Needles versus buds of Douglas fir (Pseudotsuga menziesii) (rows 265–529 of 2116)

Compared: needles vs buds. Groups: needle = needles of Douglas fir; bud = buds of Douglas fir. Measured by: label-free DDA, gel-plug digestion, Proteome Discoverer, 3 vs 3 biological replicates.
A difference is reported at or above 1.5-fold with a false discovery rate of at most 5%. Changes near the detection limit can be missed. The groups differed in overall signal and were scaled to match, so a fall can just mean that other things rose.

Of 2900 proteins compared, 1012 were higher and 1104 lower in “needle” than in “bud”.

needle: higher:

| Gene or accession | Protein name | Fold | Replicates agreeing |
| --- | --- | --- | --- |
| PSME_00027596-RA | chlorophyll a-b binding protein 8, chloroplastic | 44x | 3/3 |
| PSME_00036862-RA | thaumatin-like protein 1 | 43x | 3/3 |
| PSME_00032055-RA | glyceraldehyde-3-phosphate dehydrogenase A, chloroplastic-like | 43x | 3/3 |
| PSME_00022708-RA | lysosomal Pro-X carboxypeptidase-like | 43x | 3/3 |
| PSME_00038945-RA | UPF0603 protein At1g54780, chloroplastic | 42x | 3/3 |
| PSME_00035206-RA | NAD-dependent epimerase/dehydratase family protein | 41x | 3/3 |
| PSME_00042641-RA | fructose-bisphosphate aldolase 1, chloroplastic-like | 39x | 3/3 |
| PSME_00019185-RA | ferredoxin--NADP reductase, leaf isozyme, chloroplastic | 39x | 3/3 |
| PSME_00029205-RA | formyltetrahydrofolate deformylase 1, mitochondrial isoform X1 | 38x | 3/3 |
| PSME_00050490-RA | photosystem I reaction center subunit IV, chloroplastic-like | 38x | 3/3 |
| PSME_00046694-RA | Rubredoxin-like superfamily protein | 37x | 3/3 |
| PSME_00028787-RA | Rieske (2Fe-2S) domain-containing protein | 36x | 3/3 |
| PSME_00051470-RA | hydroxyphenylpyruvate reductase-like, partial | 36x | 3/3 |
| PSME_00043539-RA | plastid-lipid-associated protein, chloroplastic-like | 36x | 3/3 |
| PSME_00018393-RA |  | 35x | 3/3 |
| PSME_00007963-RA | glycerate dehydrogenase isoform X1 | 35x | 3/3 |
| PSME_00037375-RA | glucan endo-1,3-beta-glucosidase-like | 35x | 3/3 |
| PSME_00038090-RA | probable carboxylesterase 15 | 34x | 3/3 |
| PSME_00003939-RA | prolycopene isomerase, chloroplastic | 34x | 3/3 |
| PSME_00030911-RA | Nuclear transport factor 2 (NTF2) family protein | 34x | 3/3 |
| PSME_00018770-RA | ATP synthase CF1 beta chain (chloroplast) | 34x | 3/3 |
| PSME_00003195-RA | photosystem II 44 kDa protein (chloroplast) | 33x | 3/3 |
| PSME_00025197-RA | protein notum homolog | 33x | 3/3 |
| PSME_00028059-RA | dehydrogenase/reductase SDR family member 12-like | 32x | 3/3 |
| PSME_00017953-RA | probable linoleate 9S-lipoxygenase 5 isoform X1 | 32x | 3/3 |
| PSME_00014087-RA | photosystem II 47 kDa protein (chloroplast) | 31x | 3/3 |
| PSME_00018249-RA | glycine dehydrogenase (decarboxylating), mitochondrial | 30x | 3/3 |
| PSME_00050402-RA | 2-methylene-furan-3-one reductase | 30x | 3/3 |
| PSME_00014088-RA | ATP synthase CF1 alpha subunit (chloroplast) (chloroplast) | 30x | 3/3 |
| PSME_00054597-RA | early nodulin-like protein 1 | 30x | 3/3 |
| PSME_00005643-RA | probable phospholipid hydroperoxide glutathione peroxidase | 29x | 3/3 |
| PSME_00020687-RA | Periplasmic beta-glucosidase | 29x | 3/3 |
| PSME_00009835-RA | photosystem II 47 kDa protein (chloroplast) | 29x | 3/3 |
| PSME_00005803-RA | chlorophyll a-b binding protein CP29.1, chloroplastic-like | 29x | 3/3 |
| PSME_00044853-RA | 1-aminocyclopropane-1-carboxylate oxidase 5 | 29x | 3/3 |
| PSME_00000402-RA | protease Do-like 5, chloroplastic | 29x | 3/3 |
| PSME_00030932-RA | probable serine/threonine-protein kinase At5g41260 | 28x | 3/3 |
| PSME_00031268-RA | aspartic proteinase nepenthesin-2 | 28x | 3/3 |
| PSME_00045047-RA | protein YLS2-like | 28x | 3/3 |
| PSME_00020464-RA | phosphoglycerate kinase | 28x | 3/3 |
| PSME_00035160-RA | 4-coumarate--CoA ligase-like 7 | 28x | 3/3 |
| PSME_00036010-RA | heme-binding-like protein At3g10130, chloroplastic | 28x | 3/3 |
| PSME_00004228-RA | ferredoxin-dependent glutamate synthase, chloroplastic isoform X1 | 27x | 3/3 |
| PSME_00045787-RA | mitochondrial carnitine/acylcarnitine carrier-like protein | 27x | 3/3 |
| PSME_00039819-RA | stress-related protein-like | 27x | 3/3 |
| PSME_00017330-RA | pyruvate, phosphate dikinase, chloroplastic | 27x | 3/3 |
| PSME_00021405-RA | uridylyltransferase-related family protein | 26x | 3/3 |
| PSME_00005166-RA | laccase-12 | 26x | 3/3 |
| PSME_00050407-RA | ribulose bisphosphate carboxylase small chain, chloroplastic-like | 26x | 3/3 |
| PSME_00040188-RA | mitochondrial phosphate carrier protein 3, mitochondrial | 26x | 3/3 |
| PSME_00031225-RA | mitochondrial aldehyde dehydrogenase family protein | 26x | 3/3 |
| PSME_00050349-RA | Chain A family protein | 25x | 3/3 |
| PSME_00049807-RA | photosystem I reaction center subunit N, chloroplastic-like | 25x | 3/3 |
| PSME_00002475-RA | cytochrome b6-f complex iron-sulfur subunit 2, chloroplastic | 24x | 3/3 |
| PSME_00038471-RA | Signal recognition particle 54 kDa protein | 24x | 3/3 |
| PSME_00014522-RA | glutathione S-transferase U17-like isoform X2 | 24x | 3/3 |
| PSME_00005952-RA | serine hydroxymethyltransferase, mitochondrial | 23x | 3/3 |
| PSME_00035674-RA | protein HHL1, chloroplastic-like isoform X2 | 23x | 3/3 |
| PSME_00015103-RA | photosystem I reaction center subunit II, chloroplastic-like | 23x | 3/3 |
| PSME_00007110-RA | probable LRR receptor-like serine/threonine-protein kinase At1g56140 | 23x | 3/3 |
| PSME_00032633-RA | titin-like isoform X1 | 23x | 3/3 |
| PSME_00055484-RA | cytochrome P450 76C1 | 23x | 3/3 |
| PSME_00037794-RA | germin-like protein subfamily 1 member 13-like | 23x | 3/3 |
| PSME_00055770-RA | leucine-rich repeat extensin-like protein 4 | 23x | 3/3 |
| PSME_00009575-RA | betaine aldehyde dehydrogenase 2-like | 22x | 3/3 |
| PSME_00004962-RA | anthocyanidin reductase | 22x | 3/3 |
| PSME_00014106-RA | chaperone protein ClpB3, chloroplastic isoform X2 | 22x | 3/3 |

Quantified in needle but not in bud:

| Id | Protein name | Replicates detected |
| --- | --- | --- |
| PSME_00048240-RA | cytochrome P450 71A1-like | 3/3 |
| PSME_00007869-RA | isocitrate lyase | 3/3 |
| PSME_00010837-RA | vesicle-associated membrane protein 711 | 3/3 |
| PSME_00044462-RA | CO(2)-response secreted protease | 3/3 |
| PSME_00001502-RA | laccase-1 | 3/3 |
| PSME_00038023-RA | ribulose bisphosphate carboxylase/oxygenase activase 2, chloroplastic isoform X2 | 3/3 |
| PSME_00054246-RA | protein fluG isoform X2 | 3/3 |
| PSME_00011205-RA | alcohol dehydrogenase 1 | 3/3 |
| PSME_00006443-RA | 4-coumarate--CoA ligase-like 5 | 3/3 |
| PSME_00042297-RA | glutathione s-transferase, putative | 3/3 |
| PSME_00018453-RA | flowering time control protein FCA-like isoform X5 | 3/3 |
| PSME_00030982-RA | probable acyl-CoA dehydrogenase IBR3 | 3/3 |
| PSME_00032232-RA | glutathione-dependent formaldehyde dehydrogenase | 3/3 |
| PSME_00007157-RA | bark storage protein A-like isoform X1 | 3/3 |
| PSME_00023597-RA | U-box domain-containing protein 30 | 3/3 |
| PSME_00043806-RA | GDP-mannose 3,5-epimerase 2 | 3/3 |
| PSME_00051546-RA | cysteine-rich repeat secretory protein 55-like | 3/3 |
| PSME_00000952-RA | 2-alkenal reductase (NADP(+)-dependent)-like | 3/3 |
| PSME_00013700-RA | probable receptor-like protein kinase At1g67000 isoform X2 | 3/3 |
| PSME_00043255-RA | probable polyamine oxidase 5 | 3/3 |
| PSME_00020572-RA | hydrolase, NUDIX family protein | 3/3 |
| PSME_00002333-RA | probable carboxylesterase 15 | 3/3 |
| PSME_00014407-RA | serine/threonine-protein phosphatase BSL1, partial | 3/3 |
| PSME_00021543-RA | serine carboxypeptidase 1 | 3/3 |
| PSME_00032764-RA | glutathione S-transferase U17 | 3/3 |
| PSME_00002857-RA | putative receptor-like protein kinase At4g00960 | 3/3 |
| PSME_00024124-RA | 7-deoxyloganetin glucosyltransferase-like | 3/3 |
| PSME_00003116-RA | aromatic amino acid hydroxylase, partial | 3/3 |
| PSME_00006970-RA | eukaryotic peptide chain release factor subunit 1-3 | 3/3 |
| PSME_00047875-RA | putative phosphatidylglycerol/phosphatidylinositol transfer protein DDB_G0282179 | 3/3 |
| PSME_00036688-RA |  | 3/3 |
| PSME_00032518-RA | thaumatin-like protein 1 | 3/3 |
| PSME_00045010-RA | thioredoxin reductase NTRC | 3/3 |
| PSME_00019943-RA | zeaxanthin epoxidase, chloroplastic | 3/3 |
| PSME_00010711-RA | glutathione S-transferase F10-like | 3/3 |
| PSME_00007300-RA | transketolase, chloroplastic-like | 3/3 |
| PSME_00002757-RA | heparanase-like protein 3 | 3/3 |
| PSME_00028205-RA | single-stranded DNA-binding protein, mitochondrial-like isoform X1 | 3/3 |
| PSME_00001854-RA | 28 kDa ribonucleoprotein, chloroplastic isoform X2 | 3/3 |
| PSME_00014836-RA | UDP-glycosyltransferase 86A1-like | 3/3 |
| PSME_00056534-RA | aspartic proteinase nepenthesin-2-like | 3/3 |
| PSME_00013997-RA | L-ascorbate oxidase homolog | 3/3 |
| PSME_00000860-RA | glutathione S-transferase L3-like isoform X1 | 3/3 |
| PSME_00044298-RA | peroxidase 5 | 3/3 |
| PSME_00057035-RA | BAHD acyltransferase DCR | 3/3 |
| PSME_00006420-RA | conserved oligomeric Golgi complex subunit 3 | 3/3 |
| PSME_00011309-RA | putative serine carboxypeptidase-like 23 | 3/3 |
| PSME_00000738-RA | leucine--tRNA ligase, cytoplasmic | 3/3 |
| PSME_00030516-RA | probable protein phosphatase 2C 9 | 3/3 |
| PSME_00022329-RA | omega-hydroxypalmitate O-feruloyl transferase | 3/3 |
| PSME_00015890-RA | ENOYL-ACP REDUCTASE 1 family protein | 3/3 |
| PSME_00054126-RA | (-)-germacrene D synthase-like | 3/3 |
| PSME_00011437-RA | small heat shock protein, chloroplastic | 3/3 |
| PSME_00000872-RA | mitochondrial fission 1 protein A | 3/3 |
| PSME_00053539-RA | 17.6 kDa class I heat shock protein 2-like | 3/3 |
| PSME_00014839-RA | ribonuclease P protein subunit p25-like protein isoform X4 | 3/3 |
| PSME_00041329-RA | oxidoreductase | 3/3 |
| PSME_00000912-RA | 2-oxoisovalerate dehydrogenase subunit beta 1, mitochondrial isoform X1 | 3/3 |
| PSME_00017932-RA | glutathione S-transferase U17 | 3/3 |
| PSME_00002972-RA | plasma membrane-associated cation-binding protein 1 | 3/3 |
| PSME_00033065-RA | probable polygalacturonase At1g80170 isoform X2 | 3/3 |
| PSME_00049240-RA | Os08g0473800, partial | 3/3 |
| PSME_00014533-RA | GDSL esterase/lipase At4g01130-like | 3/3 |
| PSME_00037674-RA | glutathione S-transferase U17-like | 3/3 |
| PSME_00027505-RA | mitogen-activated protein kinase homolog NTF6 | 3/3 |

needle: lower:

| Id | Name | Fold | Replicates agreeing |
| --- | --- | --- | --- |
| PSME_00003973-RA | ABC transporter F family member 3 | 12x | 3/3 |
| PSME_00032339-RA | LOW QUALITY PROTEIN: lysine-specific histone demethylase 1 homolog 3 | 12x | 3/3 |
| PSME_00031474-RA |  | 12x | 3/3 |
| PSME_00015026-RA | UDP-glucuronic acid decarboxylase 5 | 11x | 3/3 |
| PSME_00003660-RA | tubulin beta chain | 11x | 3/3 |
| PSME_00030752-RA | glucan endo-1,3-beta-glucosidase 12-like | 11x | 3/3 |
| PSME_00041186-RA | protein HOTHEAD-like isoform X1 | 11x | 3/3 |
| PSME_00054456-RA | proline-, glutamic acid- and leucine-rich protein 1-like | 11x | 2/2 |
| PSME_00002733-RA | linoleate 9S-lipoxygenase 6-like | 11x | 2/2 |
| PSME_00029479-RA | nephrocystin-3 | 11x | 2/2 |
| PSME_00017871-RA | subtilisin-like protease | 11x | 3/3 |
| PSME_00027247-RA | nuclear autoantigenic sperm protein | 11x | 3/3 |
| PSME_00056819-RA | ribosomal L1 domain-containing protein 1 isoform X1 | 10x | 3/3 |
| PSME_00025934-RA | glyceraldehyde-3-phosphate dehydrogenase B | 10x | 2/2 |
| PSME_00047031-RA | ras-related protein Rab11A | 10x | 3/3 |
| PSME_00014570-RA | protein HOTHEAD-like isoform X2 | 10x | 2/2 |
| PSME_00047537-RA | glucan endo-1,3-beta-glucosidase | 10x | 3/3 |
| PSME_00001805-RA | mitochondrial acidic protein MAM33-like | 10x | 3/3 |
| PSME_00014860-RA | gamma-glutamyltranspeptidase 3 isoform X2 | 10x | 2/2 |
| PSME_00019729-RA | cytosolic aldehyde dehydrogenase | 10x | 2/2 |
| PSME_00026944-RA | zinc finger CCCH domain-containing protein 24 | 10x | 3/3 |
| PSME_00032667-RA | histone acetyltransferase type B catalytic subunit | 10x | 3/3 |
| PSME_00003134-RA | WD-40 repeat-containing protein MSI4-like | 10x | 3/3 |
| PSME_00005684-RA | vignain-like | 10x | 2/2 |
| PSME_00056615-RA | arogenate dehydratase/prephenate dehydratase 6, chloroplastic-like | 10x | 3/3 |
| PSME_00052690-RA | galacturonosyltransferase 8 | 10x | 2/2 |
| PSME_00022324-RA | D-3-phosphoglycerate dehydrogenase 1, chloroplastic | 9.9x | 3/3 |
| PSME_00031278-RA | isoflavone reductase-like protein | 9.9x | 3/3 |
| PSME_00017996-RA | CUGBP Elav-like family member 5 | 9.8x | 2/2 |
| PSME_00010934-RA | peptidyl-prolyl cis-trans isomerase CYP40 | 9.7x | 3/3 |
| PSME_00048339-RA | small heat shock protein | 9.7x | 3/3 |
| PSME_00017907-RA | lysM domain-containing GPI-anchored protein 1 isoform X1 | 9.6x | 2/2 |
| PSME_00011509-RA | probable pyridoxal biosynthesis protein PDX1 | 9.6x | 3/3 |
| PSME_00003831-RA | formin-1 isoform X1 | 9.6x | 3/3 |
| PSME_00007730-RA | protein atypical group | 9.6x | 2/2 |
| PSME_00033660-RA | probable histone H2A.7 | 9.6x | 3/3 |
| PSME_00000124-RA | CCR4-NOT transcription complex subunit 10-B-like | 9.6x | 3/3 |
| PSME_00001965-RA | Desiccation-related protein PCC13-62 | 9.6x | 2/2 |
| PSME_00011989-RA | histone deacetylase HDT2-like | 9.5x | 3/3 |
| PSME_00000943-RA | probable eukaryotic translation initiation factor 5-1 | 9.5x | 2/2 |
| PSME_00036022-RA | ras-related protein RABA2a | 9.5x | 3/3 |
| PSME_00036706-RA | DEAD-box ATP-dependent RNA helicase 37-like | 9.4x | 3/3 |
| PSME_00000575-RA | anthranilate synthase alpha subunit 2, chloroplastic isoform X2 | 9.4x | 2/2 |
| PSME_00025338-RA | threonine dehydratase biosynthetic, chloroplastic | 9.3x | 3/3 |
| PSME_00000424-RA | WD repeat-containing protein 43-like | 9.3x | 3/3 |
| PSME_00033805-RA | cyanidin-3-O-glucoside 2-O-glucuronosyltransferase | 9.2x | 3/3 |
| PSME_00000589-RA | nuclear-pore anchor isoform X2 | 9.2x | 2/2 |
| PSME_00004877-RA | GDSL esterase/lipase 2-like | 9.2x | 3/3 |
| PSME_00027607-RA | tubulin beta-1 chain | 9.1x | 3/3 |
| PSME_00002107-RA | DNA replication licensing factor MCM3 | 9x | 3/3 |
| PSME_00056101-RA | mitochondrial import inner membrane translocase subunit TIM17-2-like | 8.9x | 2/2 |
| PSME_00024970-RA | calcium-dependent phosphotriesterase superfamily protein | 8.8x | 3/3 |
| PSME_00047800-RA | Nucleolar RNA-binding Nop10p family protein | 8.8x | 3/3 |
| PSME_00018556-RA | (DL)-glycerol-3-phosphatase 2 isoform X1 | 8.7x | 3/3 |
| PSME_00018936-RA | probable rhamnose biosynthetic enzyme 1 | 8.7x | 2/2 |
| PSME_00040287-RA | 26S proteasome non-ATPase regulatory subunit 1 homolog A-like | 8.6x | 2/2 |
| PSME_00007202-RA | protein BONZAI 3 | 8.5x | 2/2 |
| PSME_00008213-RA | histone H2A.1 | 8.4x | 3/3 |
| PSME_00041230-RA | beta-xylosidase/alpha-L-arabinofuranosidase 2 | 8.4x | 3/3 |
| PSME_00028718-RA | S-adenosylmethionine synthase 2 | 8.4x | 3/3 |
| PSME_00025838-RA | proliferating cell nuclear antigen | 8.3x | 2/2 |
| PSME_00048747-RA | putative methyltransferase DDB_G0268948 | 8.3x | 3/3 |
| PSME_00037317-RA | Uncharacterized protein TCM_006229 | 8.3x | 3/3 |
| PSME_00012089-RA | phospholipase D alpha 1-like | 8x | 3/3 |
| PSME_00000125-RA | monocopper oxidase-like protein SKU5 | 8x | 3/3 |
| PSME_00042204-RA | ubiquitin-conjugating enzyme E2 4 | 7.9x | 3/3 |

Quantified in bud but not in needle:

| Gene or accession | Name | Replicates detected |
| --- | --- | --- |
| PSME_00020959-RA | nucleolar protein 16 | 3/3 |
| PSME_00037936-RA | BAG family molecular chaperone regulator 7-like | 3/3 |
| PSME_00002052-RA | Polymerase/histidinol phosphatase-like | 3/3 |
| PSME_00003192-RA | EH domain-containing protein 1 | 3/3 |
| PSME_00015624-RA | probable inactive receptor kinase At5g58300 | 3/3 |
| PSME_00043956-RA | Nucleic acid-binding, OB-fold-like protein | 3/3 |
| PSME_00008739-RA | not_annotated | 3/3 |
| PSME_00015755-RA | aldehyde dehydrogenase family 2 member C4 isoform X2 | 3/3 |
| PSME_00047600-RA | glucan endo-1,3-beta-glucosidase 3 isoform X2 | 3/3 |
| PSME_00002358-RA | phosphoenolpyruvate carboxykinase | 3/3 |
| PSME_00026727-RA | peroxidase 36-like | 3/3 |
| PSME_00011424-RA | 60S acidic ribosomal protein P1-like isoform X1 | 3/3 |
| PSME_00011041-RA |  | 3/3 |
| PSME_00023616-RA | tubulin gamma-1 chain | 3/3 |
| PSME_00044839-RA | benzyl alcohol O-benzoyltransferase | 3/3 |
| PSME_00027043-RA | glucan endo-1,3-beta-glucosidase 3 isoform X2 | 3/3 |
| PSME_00019300-RA | WEB family protein At3g02930, chloroplastic | 3/3 |
| PSME_00022123-RA | pectinesterase 31 | 3/3 |
| PSME_00034983-RA | probable protein kinase At2g41970 | 3/3 |
| PSME_00003876-RA | spermidine synthase 1 | 3/3 |
| PSME_00024122-RA | non-specific lipid-transfer protein 3-like | 3/3 |
| PSME_00000155-RA | probable leucine-rich repeat receptor-like protein kinase At1g35710 | 3/3 |
| PSME_00052223-RA | expansin-A10 | 3/3 |
| PSME_00057169-RA | glyceraldehyde-3-phosphate dehydrogenase B | 3/3 |
| PSME_00001102-RA | WD repeat and HMG-box DNA-binding protein 1 | 3/3 |
| PSME_00030167-RA | momilactone A synthase-like | 3/3 |
| PSME_00016703-RA | ran-binding protein 1 homolog b | 3/3 |
| PSME_00055512-RA | fibrous sheath CABYR-binding protein-like isoform X2 | 3/3 |
| PSME_00043523-RA | DCD domain protein, putative isoform 2 | 3/3 |
| PSME_00009186-RA | structural maintenance of chromosomes protein 2-1 | 3/3 |
| PSME_00023803-RA | acetyl-CoA carboxylase 1-like | 3/3 |
| PSME_00011217-RA | exosome complex component RRP43-like | 3/3 |
| PSME_00047648-RA | LOW QUALITY PROTEIN: GDSL esterase/lipase At4g01130 | 3/3 |
| PSME_00055424-RA | fruit protein pKIWI501-like | 3/3 |
| PSME_00010716-RA | acyl-CoA-binding domain-containing protein 4 | 3/3 |
| PSME_00004314-RA | uninformative | 3/3 |
| PSME_00000844-RA | tubulin alpha chain, putative | 3/3 |
| PSME_00015181-RA | glutamate synthase 1 | 3/3 |
| PSME_00042705-RA | Flavonol synthase | 3/3 |
| PSME_00011927-RA | probable methyltransferase PMT9 isoform X1 | 3/3 |
| PSME_00000657-RA | Xyloglucan endotransglucosylase/hydrolase protein A precursor, putative | 3/3 |
| PSME_00001725-RA | cystathionine beta-lyase, putative | 3/3 |
| PSME_00038507-RA | BON1-associated protein 2 | 3/3 |
| PSME_00018200-RA | eukaryotic translation initiation factor 1A | 3/3 |
| PSME_00035376-RA | microtubule-associated protein RP/EB family member 1B-like | 3/3 |
| PSME_00005334-RA | actin | 3/3 |
| PSME_00028795-RA | Zinc finger protein, putative | 3/3 |
| PSME_00022836-RA | neutral ceramidase-like isoform X3 | 3/3 |
| PSME_00019371-RA | Gibberellin-regulated family protein, putative | 3/3 |
| PSME_00000033-RA | probable protein arginine N-methyltransferase 1 | 3/3 |
| PSME_00020082-RA | protein MTL1-like | 3/3 |
| PSME_00020645-RA | protein TONNEAU 1a | 3/3 |
| PSME_00048731-RA | probable polyamine oxidase 5 | 3/3 |
| PSME_00012408-RA | DNA-directed RNA polymerase I subunit rpa49 | 3/3 |
| PSME_00038097-RA | actin-101-like isoform X1 | 3/3 |
| PSME_00041882-RA | probable histone H2B.3 | 3/3 |
| PSME_00033328-RA | BSD domain-containing protein 1-like | 3/3 |
| PSME_00007098-RA | uninformative | 3/3 |
| PSME_00008417-RA | histidine--tRNA ligase | 3/3 |
| PSME_00002894-RA | symplekin | 3/3 |
| PSME_00048393-RA | tRNA pseudouridine synthase A, mitochondrial-like | 3/3 |
| PSME_00026337-RA | protein IQ-DOMAIN 31-like | 3/3 |
| PSME_00004553-RA | polyadenylate-binding protein-interacting protein 12-like | 3/3 |
| PSME_00045898-RA | BAH and coiled-coil domain-containing protein 1-like | 3/3 |
| PSME_00007276-RA | polyribonucleotide nucleotidyltransferase 2, mitochondrial | 3/3 |
| PSME_00019862-RA | vesicle-associated protein 4-1 | 3/3 |
| PSME_00008314-RA | probable pectinesterase/pectinesterase inhibitor 51 | 3/3 |